== p53 interaction partners in mouse embryonic stem cells under basal conditions ==

Endogenous p53 in mouse TC-1 embryonic stem cells was tagged with a V5 epitope and an FKBP12(F36V) degron, and immunoprecipitated from whole-cell extracts of untreated cells via the V5 tag. The control is the same immunoprecipitation from cells treated for 4 hours with dTAG13, a compound that drives rapid destruction of the degron-tagged protein, which makes it a mock pull-down from cells of the same line. p53 is a tumour suppressor transcription factor that binds sites in both open and closed chromatin.

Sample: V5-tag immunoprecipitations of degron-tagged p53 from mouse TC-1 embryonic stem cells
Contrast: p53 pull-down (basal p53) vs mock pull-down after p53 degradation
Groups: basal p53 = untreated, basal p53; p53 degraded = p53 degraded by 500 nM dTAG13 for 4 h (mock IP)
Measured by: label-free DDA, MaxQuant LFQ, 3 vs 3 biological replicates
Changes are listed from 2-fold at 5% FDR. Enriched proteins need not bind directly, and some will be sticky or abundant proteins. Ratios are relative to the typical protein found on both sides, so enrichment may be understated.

Of 429 proteins compared, 2 were enriched.

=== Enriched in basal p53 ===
symbol	protein	factor
Tp53	Cellular tumor antigen p53	80x
Trim24	Transcription intermediary factor 1-alpha	11x

Apart from p53 itself, the enriched partners include Trim24 (TIF1-alpha). It is an E3 ubiquitin ligase with PHD and bromodomains that read histone marks and has been reported to bind p53. Because the control cells received the degrader, this design distinguishes p53-dependent binders but does not separate direct from indirect interactions.